TBC1 domain family, member 17 (Tbc1d17), Rattus norvegicus

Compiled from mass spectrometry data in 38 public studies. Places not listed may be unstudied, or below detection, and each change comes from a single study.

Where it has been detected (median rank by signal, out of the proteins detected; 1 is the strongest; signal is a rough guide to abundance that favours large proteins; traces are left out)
spinal cord	#450 of 6700 (2 studies, 200 to 690)
trigeminal ganglion	#1100 of 4800 (1 study)
oligodendrocyte precursor cells	#1400 of 3400 (1 study)
heart primordium	#2400 of 7200 (1 study)
cultured neuronal cells	#2200 of 6300 (1 study)
Sertoli cells	#1900 of 4400 (1 study)
cerebellum molecular layer	#2100 of 5100 (1 study)
primitive heart tube	#2400 of 7100 (1 study)
frontal cortex	#2200 of 5800 (2 studies)
lung	#2700 of 7600 (2 studies, 2600 to 2700)
cerebellar white matter	#2200 of 4900 (1 study)
kidney	#2700 of 6500 (2 studies, 2600 to 2700)
hippocampus	#2400 of 5200 (6 studies, 2000 to 3100)
cortical neurons	#2300 of 4700 (1 study)
skeletal muscle	#2000 of 3400 (1 study)
liver	#2200 of 3800 (4 studies, 1600 to 2900)
brain	#2300 of 3900 (3 studies, 1700 to 2900)
cardiomyocytes	#2000 of 3000 (1 study)
testis	#2800 of 5600 (1 study)
heart	#3200 of 6700 (1 study)
PC12 cells	#2500 of 3900 (1 study)
NR8383 cells	#3100 of 6000 (1 study)
spermatids	#2600 of 4200 (1 study)
INS-1E cells	#4300 of 10000 (1 study)
INS-1 cells	#3300 of 5000 (1 study)
neurointermediate lobe of pituitary	#4300 of 7300 (2 studies, 4100 to 4400)
left atrium	#3800 of 5600 (1 study)
right atrium	#3800 of 5700 (1 study)

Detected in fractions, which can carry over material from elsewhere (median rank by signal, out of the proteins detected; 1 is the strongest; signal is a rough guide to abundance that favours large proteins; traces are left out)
frontal cortex, synaptosomes	#2000 of 6700 (1 study)

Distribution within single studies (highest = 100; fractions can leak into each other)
fractions of INS-1E cells: cytoplasm 100, whole 40, nucleus 7, membranes 5

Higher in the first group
membrane-enriched fraction of rat L6 myoblast cell line differentiated into myotubes | 7-day myotubes vs undifferentiated myoblasts | 1.4× (n=3)

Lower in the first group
angiotumoroids of primary rat breast tumor cells co-cultured with adipose-derived microvascular fragments in low-attachment culture vs spheroids of rat adipose-derived microvascular fragments grown in low-attachment culture | angiotumoroid (tumor cells plus microvascular fragments) vs microvascular fragment spheroid | 1.5× (n=4)

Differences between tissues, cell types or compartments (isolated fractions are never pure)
Rattus norvegicus INS-1E cells | cytoplasm vs total lysate | 1.9× higher (n=3)
Rattus norvegicus INS-1E cells | membrane fraction vs total lysate | 9.8× lower (n=3)
Rattus norvegicus INS-1E cells | nucleus vs total lysate | 5.9× lower (n=3)
Rattus norvegicus | leg muscle vs kidney | 1.6× higher (n=4)

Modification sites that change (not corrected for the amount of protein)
S112 phosphorylation (B1H264): kidney of Wistar rats | tacrolimus vs DMSO/PEG vehicle | 1.4× higher (n=5)